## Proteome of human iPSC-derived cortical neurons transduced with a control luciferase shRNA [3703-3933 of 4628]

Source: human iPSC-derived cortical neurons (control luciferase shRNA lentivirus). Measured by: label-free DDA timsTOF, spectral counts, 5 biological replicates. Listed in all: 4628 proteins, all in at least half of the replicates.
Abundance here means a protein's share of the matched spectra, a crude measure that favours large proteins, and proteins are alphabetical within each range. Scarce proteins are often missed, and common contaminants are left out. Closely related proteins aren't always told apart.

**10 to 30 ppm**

| gene | protein id | description |
| --- | --- | --- |
| AAAS | Q9NRG9 | Aladin |
| ABHD17C | Q6PCB6 | Alpha/beta hydrolase domain-containing protein 17C |
| ABLIM3 | O94929 | Actin-binding LIM protein 3 |
| AGO3 | Q9H9G7 | Protein argonaute-3 |
| AIMP2 | Q13155 | Aminoacyl tRNA synthase complex-interacting multifunctional protein 2 |
| AKAP1 | Q92667 | A-kinase anchor protein 1, mitochondrial |
| AKR1C2 | P52895 | Aldo-keto reductase family 1 member C2 |
| ALDH1L2 | Q3SY69 | Mitochondrial 10-formyltetrahydrofolate dehydrogenase |
| ALG2 | Q9H553 | Alpha-1,3/1,6-mannosyltransferase ALG2 |
| AMFR | Q9UKV5 | E3 ubiquitin-protein ligase AMFR |
| ANK1 | P16157 | Ankyrin-1 |
| ANP32B | Q92688 | Acidic leucine-rich nuclear phosphoprotein 32 family member B |
| AP5Z1 | O43299 | AP-5 complex subunit zeta-1 |
| ARPIN | Q7Z6K5 | Arpin |
| ASCC1 | Q8N9N2 | Activating signal cointegrator 1 complex subunit 1 |
| ASH2L | Q9UBL3 | Set1/Ash2 histone methyltransferase complex subunit ASH2 |
| ATP5F1D | P30049 | ATP synthase F(1) complex subunit delta, mitochondrial |
| BCKDK | O14874 | Branched-chain alpha-ketoacid dehydrogenase kinase |
| BDH1 | Q02338 | D-beta-hydroxybutyrate dehydrogenase, mitochondrial |
| BDH2 | Q9BUT1 | Dehydrogenase/reductase SDR family member 6 |
| BDP1 | A6H8Y1 | Transcription factor TFIIIB component B'' homolog |
| BMPR2 | Q13873 | Bone morphogenetic protein receptor type-2 |
| BPHL | Q86WA6 | Serine hydrolase BPHL |
| BRD4 | O60885 | Bromodomain-containing protein 4 |
| BROX | Q5VW32 | BRO1 domain-containing protein BROX |
| C9orf72 | Q96LT7 | Guanine nucleotide exchange factor C9orf72 |
| CBLB | Q13191 | E3 ubiquitin-protein ligase CBL-B |
| CBX8 | Q9HC52 | Chromobox protein homolog 8 |
| CCNY | Q8ND76 | Cyclin-Y |
| CD46 | P15529 | Membrane cofactor protein |
| CDC16 | Q13042 | Cell division cycle protein 16 homolog |
| CDK9 | P50750 | Cyclin-dependent kinase 9 |
| CERS2 | Q96G23 | Ceramide synthase 2 |
| CHCHD4 | Q8N4Q1 | Mitochondrial intermembrane space import and assembly protein 40 |
| CHCHD6 | Q9BRQ6 | MICOS complex subunit MIC25 |
| CHD2 | O14647 | Chromodomain-helicase-DNA-binding protein 2 |
| CHD3 | Q12873 | Chromodomain-helicase-DNA-binding protein 3 |
| CLDN6 | P56747 | Claudin-6 |
| CLN5 | O75503 | Bis(monoacylglycero)phosphate synthase CLN5 |
| CLPP | Q16740 | ATP-dependent Clp protease proteolytic subunit, mitochondrial |
| COA7 | Q96BR5 | Cytochrome c oxidase assembly factor 7 |
| COG3 | Q96JB2 | Conserved oligomeric Golgi complex subunit 3 |
| COQ5 | Q5HYK3 | 2-methoxy-6-polyprenyl-1,4-benzoquinol methylase, mitochondrial |
| COQ8A | Q8NI60 | Atypical kinase COQ8A, mitochondrial |
| CPT1C | Q8TCG5 | Palmitoyl thioesterase CPT1C |
| CSRP2 | Q16527 | Cysteine and glycine-rich protein 2 |
| CSTB | P04080 | Cystatin-B |
| CYB561 | P49447 | Transmembrane ascorbate-dependent reductase CYB561 |
| DDX18 | Q9NVP1 | ATP-dependent RNA helicase DDX18 |
| DGKE | P52429 | Diacylglycerol kinase epsilon |
| DGKI | O75912 | Diacylglycerol kinase iota |
| DIP2A | Q14689 | Disco-interacting protein 2 homolog A |
| DNAJB4 | Q9UDY4 | DnaJ homolog subfamily B member 4 |
| DNAJC9 | Q8WXX5 | DnaJ homolog subfamily C member 9 |
| DUSP12 | Q9UNI6 | Dual specificity protein phosphatase 12 |
| EIF4E2 | O60573 | Eukaryotic translation initiation factor 4E type 2 |
| ELFN1 | P0C7U0 | Protein ELFN1 |
| EXOSC8 | Q96B26 | Exosome complex component RRP43 |
| FAM120A | Q9NZB2 | Constitutive coactivator of PPAR-gamma-like protein 1 |
| FBXO21 | O94952 | F-box only protein 21 |
| FBXO22 | Q8NEZ5 | F-box only protein 22 |
| FBXO42 | Q6P3S6 | F-box only protein 42 |
| FERMT2 | Q96AC1 | Fermitin family homolog 2 |
| FGF13 | Q92913 | Fibroblast growth factor 13 |
| FHOD3 | Q2V2M9 | FH1/FH2 domain-containing protein 3 |
| FNTB | P49356 | Protein farnesyltransferase subunit beta |
| FUNDC1 | Q8IVP5 | FUN14 domain-containing protein 1 |
| GCLM | P48507 | Glutamate--cysteine ligase regulatory subunit |
| GET1 | O00258 | Guided entry of tail-anchored proteins factor 1 |
| GOLPH3 | Q9H4A6 | Golgi phosphoprotein 3 |
| GPALPP1 | Q8IXQ4 | GPALPP motifs-containing protein 1 |
| GPN1 | Q9HCN4 | GPN-loop GTPase 1 |
| GRK3 | P35626 | G protein-coupled receptor kinase 3 |
| GTF3C4 | Q9UKN8 | General transcription factor 3C polypeptide 4 |
| GYG2 | O15488 | Glycogenin-2 |
| HAT1 | O14929 | Histone acetyltransferase type B catalytic subunit |
| HECTD3 | Q5T447 | E3 ubiquitin-protein ligase HECTD3 |
| HEPACAM | Q14CZ8 | Hepatic and glial cell adhesion molecule |
| ILK | Q13418 | Scaffold protein ILK |
| IPCEF1 | Q8WWN9 | Interactor protein for cytohesin exchange factors 1 |
| ISCA1 | Q9BUE6 | Iron-sulfur cluster assembly 1 homolog, mitochondrial |
| ITCH | Q96J02 | E3 ubiquitin-protein ligase Itchy homolog |
| ITPA | Q9BY32 | Inosine triphosphate pyrophosphatase |
| ITPK1 | Q13572 | Inositol-tetrakisphosphate 1-kinase |
| KIF17 | Q9P2E2 | Kinesin-like protein KIF17 |
| KRT18 | P05783 | Keratin, type I cytoskeletal 18 |
| LAMTOR3 | Q9UHA4 | Ragulator complex protein LAMTOR3 |
| LCLAT1 | Q6UWP7 | Lysocardiolipin acyltransferase 1 |
| LDLR | P01130 | Low-density lipoprotein receptor |
| LEO1 | Q8WVC0 | RNA polymerase-associated protein LEO1 |
| LGMN | Q99538 | Legumain |
| LPCAT4 | Q643R3 | Lysophospholipid acyltransferase LPCAT4 |
| LYPLAL1 | Q5VWZ2 | Lysophospholipase-like protein 1 |
| MAOB | P27338 | Amine oxidase [flavin-containing] B |
| MCU | Q8NE86 | Calcium uniporter protein, mitochondrial |
| MECR | Q9BV79 | Enoyl-[acyl-carrier-protein] reductase, mitochondrial |
| METAP1 | P53582 | Methionine aminopeptidase 1 |
| METTL13 | Q8N6R0 | eEF1A lysine and N-terminal methyltransferase |
| METTL15 | A6NJ78 | 12S rRNA N(4)-cytidine methyltransferase METTL15 |
| MFF | Q9GZY8 | Mitochondrial fission factor |
| MFN1 | Q8IWA4 | Mitofusin-1 |
| MOB1B | Q7L9L4 | MOB kinase activator 1B |
| MOB2 | Q70IA6 | MOB kinase activator 2 |
| MPRIP | Q6WCQ1 | Myosin phosphatase Rho-interacting protein |
| MRI1 | Q9BV20 | Methylthioribose-1-phosphate isomerase |
| MRPL23 | Q16540 | Large ribosomal subunit protein uL23m |
| MRPL35 | Q9NZE8 | Large ribosomal subunit protein bL35m |
| MRPS11 | P82912 | Small ribosomal subunit protein uS11m |
| MRPS25 | P82663 | Small ribosomal subunit protein mS25 |
| MSRA | Q9UJ68 | Mitochondrial peptide methionine sulfoxide reductase |
| MT-ATP6 | P00846 | ATP synthase F(0) complex subunit a |
| NAA50 | Q9GZZ1 | N-alpha-acetyltransferase 50 |
| NCBP2 | P52298 | Nuclear cap-binding protein subunit 2 |
| NCKIPSD | Q9NZQ3 | NCK-interacting protein with SH3 domain |
| NDUFA5 | Q16718 | NADH dehydrogenase [ubiquinone] 1 alpha subcomplex subunit 5 |
| NDUFAF4 | Q9P032 | NADH dehydrogenase [ubiquinone] 1 alpha subcomplex assembly factor 4 |
| NDUFB11 | Q9NX14 | NADH dehydrogenase [ubiquinone] 1 beta subcomplex subunit 11, mitochondrial |
| NDUFB4 | O95168 | NADH dehydrogenase [ubiquinone] 1 beta subcomplex subunit 4 |
| NDUFS6 | O75380 | NADH dehydrogenase [ubiquinone] iron-sulfur protein 6, mitochondrial |
| NECTIN2 | Q92692 | Nectin-2 |
| NECTIN3 | Q9NQS3 | Nectin-3 |
| NIPA1 | Q7RTP0 | Magnesium transporter NIPA1 |
| NME3 | Q13232 | Nucleoside diphosphate kinase 3 |
| NOC2L | Q9Y3T9 | Nucleolar complex protein 2 homolog |
| NOL4L | Q96MY1 | Nucleolar protein 4-like |
| NOP16 | Q9Y3C1 | Nucleolar protein 16 |
| NPC2 | P61916 | NPC intracellular cholesterol transporter 2 |
| NUMB | P49757 | Protein numb homolog |
| NUP35 | Q8NFH5 | Nucleoporin NUP35 |
| NUP54 | Q7Z3B4 | Nucleoporin p54 |
| NUP85 | Q9BW27 | Nuclear pore complex protein Nup85 |
| NYAP2 | Q9P242 | Neuronal tyrosine-phosphorylated phosphoinositide-3-kinase adapter 2 |
| OSBPL11 | Q9BXB4 | Oxysterol-binding protein-related protein 11 |
| PAAF1 | Q9BRP4 | Proteasomal ATPase-associated factor 1 |
| PAPOLA | P51003 | Poly(A) polymerase alpha |
| PATL1 | Q86TB9 | Protein PAT1 homolog 1 |
| PCDHGA10 | Q9Y5H3 | Protocadherin gamma-A10 |
| PDK1 | Q15118 | [Pyruvate dehydrogenase (acetyl-transferring)] kinase isozyme 1, mitochondrial |
| PDK2 | Q15119 | [Pyruvate dehydrogenase (acetyl-transferring)] kinase isozyme 2, mitochondrial |
| PELP1 | Q8IZL8 | Proline-, glutamic acid- and leucine-rich protein 1 |
| PFDN4 | Q9NQP4 | Prefoldin subunit 4 |
| PLCH1 | Q4KWH8 | 1-phosphatidylinositol 4,5-bisphosphate phosphodiesterase eta-1 |
| PLCXD3 | Q63HM9 | PI-PLC X domain-containing protein 3 |
| POLR2H | P52434 | DNA-directed RNA polymerases I, II, and III subunit RPABC3 |
| PPP2R2D | Q66LE6 | Serine/threonine-protein phosphatase 2A 55 kDa regulatory subunit B delta isoform |
| PPP4R2 | Q9NY27 | Serine/threonine-protein phosphatase 4 regulatory subunit 2 |
| PSD | A5PKW4 | PH and SEC7 domain-containing protein 1 |
| PTPN12 | Q05209 | Tyrosine-protein phosphatase non-receptor type 12 |
| PUM2 | Q8TB72 | Pumilio homolog 2 |
| PXMP2 | Q9NR77 | Peroxisomal membrane protein 2 |
| PYCR2 | Q96C36 | Pyrroline-5-carboxylate reductase 2 |
| PYGM | P11217 | Glycogen phosphorylase, muscle form |
| RAB9A | P51151 | Ras-related protein Rab-9A |
| RABL2A | Q9UBK7 | Rab-like protein 2A |
| RABL2B | Q9UNT1 | Rab-like protein 2B |
| RANBP9 | Q96S59 | Ran-binding protein 9 |
| RAPGEF1 | Q13905 | Rap guanine nucleotide exchange factor 1 |
| RASA2 | Q15283 | Ras GTPase-activating protein 2 |
| RBM5 | P52756 | RNA-binding protein 5 |
| RECQL | P46063 | ATP-dependent DNA helicase Q1 |
| RFX3 | P48380 | Transcription factor RFX3 |
| RMC1 | Q96DM3 | Regulator of MON1-CCZ1 complex |
| RMDN1 | Q96DB5 | Regulator of microtubule dynamics protein 1 |
| RPA2 | P15927 | Replication protein A 32 kDa subunit |
| RPRD1A | Q96P16 | Regulation of nuclear pre-mRNA domain-containing protein 1A |
| RPSA2 | A0A8I5KQE6 | Small ribosomal subunit protein uS2B |
| RRS1 | Q15050 | Ribosome biogenesis regulatory protein homolog |
| RTP1 | P59025 | Receptor-transporting protein 1 |
| S100A8 | P05109 | Protein S100-A8 |
| SCD | O00767 | Stearoyl-CoA desaturase |
| SDSL | Q96GA7 | Serine dehydratase-like |
| SF3B6 | Q9Y3B4 | Splicing factor 3B subunit 6 |
| SFRP1 | Q8N474 | Secreted frizzled-related protein 1 |
| SHB | Q15464 | SH2 domain-containing adapter protein B |
| SLC12A7 | Q9Y666 | Solute carrier family 12 member 7 |
| SLC1A5 | Q15758 | Neutral amino acid transporter B(0) |
| SLC25A15 | Q9Y619 | Mitochondrial ornithine transporter 1 |
| SLC25A17 | O43808 | Peroxisomal membrane protein PMP34 |
| SLC25A33 | Q9BSK2 | Solute carrier family 25 member 33 |
| SLC30A7 | Q8NEW0 | Zinc transporter 7 |
| SLC35B4 | Q969S0 | Nucleotide sugar transporter SLC35B4 |
| SLC4A7 | Q9Y6M7 | Sodium bicarbonate cotransporter 3 |
| SLC7A6 | Q92536 | Y+L amino acid transporter 2 |
| SMAD2 | Q15796 | Mothers against decapentaplegic homolog 2 |
| SNRK | Q9NRH2 | SNF-related serine/threonine-protein kinase |
| SNRPE | P62304 | Small nuclear ribonucleoprotein E |
| SNU13 | P55769 | NHP2-like protein 1 |
| SNX13 | Q9Y5W8 | Sorting nexin-13 |
| SNX18 | Q96RF0 | Sorting nexin-18 |
| SPAG7 | O75391 | Sperm-associated antigen 7 |
| SPOCK1 | Q08629 | Testican-1 |
| SRP9 | P49458 | Signal recognition particle 9 kDa protein |
| SRRM1 | Q8IYB3 | Serine/arginine repetitive matrix protein 1 |
| SRSF12 | Q8WXF0 | Serine/arginine-rich splicing factor 12 |
| ST7 | Q9NRC1 | Suppressor of tumorigenicity 7 protein |
| ST8SIA3 | O43173 | Alpha-N-acetylneuraminate alpha-2,8-sialyltransferase ST8SIA3 |
| STK4 | Q13043 | Serine/threonine-protein kinase 4 |
| SUCO | Q9UBS9 | SUN domain-containing ossification factor |
| SUGP1 | Q8IWZ8 | SURP and G-patch domain-containing protein 1 |
| SYT13 | Q7L8C5 | Synaptotagmin-13 |
| TAF7 | Q15545 | Transcription initiation factor TFIID subunit 7 |
| TARS3 | A2RTX5 | Threonine--tRNA ligase 2, cytoplasmic |
| TEX2 | Q8IWB9 | Testis-expressed protein 2 |
| THUMPD1 | Q9NXG2 | THUMP domain-containing protein 1 |
| TIA1 | P31483 | Cytotoxic granule associated RNA binding protein TIA1 |
| TIGD1 | Q96MW7 | Tigger transposable element-derived protein 1 |
| TIMM17B | O60830 | Mitochondrial import inner membrane translocase subunit Tim17-B |
| TIMM29 | Q9BSF4 | Mitochondrial import inner membrane translocase subunit Tim29 |
| TMCO1 | Q9UM00 | Calcium load-activated calcium channel |
| TMEM126A | Q9H061 | Transmembrane protein 126A |
| TMEM70 | Q9BUB7 | Transmembrane protein 70, mitochondrial |
| TMPPE | Q6ZT21 | Transmembrane protein with metallophosphoesterase domain |
| TOM1L2 | Q6ZVM7 | TOM1-like protein 2 |
| TRAF2 | Q12933 | TNF receptor-associated factor 2 |
| TSPAN18 | Q96SJ8 | Tetraspanin-18 |
| TTN | Q8WZ42 | Titin |
| TXNDC17 | Q9BRA2 | Thioredoxin domain-containing protein 17 |
| UBP1 | Q9NZI7 | Upstream-binding protein 1 |
| UBQLN2 | Q9UHD9 | Ubiquilin-2 |
| UFM1 | P61960 | Ubiquitin-fold modifier 1 |
| UPRT | Q96BW1 | Uracil phosphoribosyltransferase homolog |
| USE1 | Q9NZ43 | Vesicle transport protein USE1 |
| VMA21 | Q3ZAQ7 | Vacuolar ATPase assembly integral membrane protein VMA21 |
| WASHC2C | Q9Y4E1 | WASH complex subunit 2C |
| WDR6 | Q9NNW5 | tRNA (34-2'-O)-methyltransferase regulator WDR6 |
| XRCC1 | P18887 | DNA repair protein XRCC1 |
| YIPF4 | Q9BSR8 | Protein YIPF4 |
| ZDHHC5 | Q9C0B5 | Palmitoyltransferase ZDHHC5 |
| ZNF622 | Q969S3 | Cytoplasmic 60S subunit biogenesis factor ZNF622 |
| ZNG1F | Q4V339 | Zinc-regulated GTPase metalloprotein activator 1F |
| ZYX | Q15942 | Zyxin |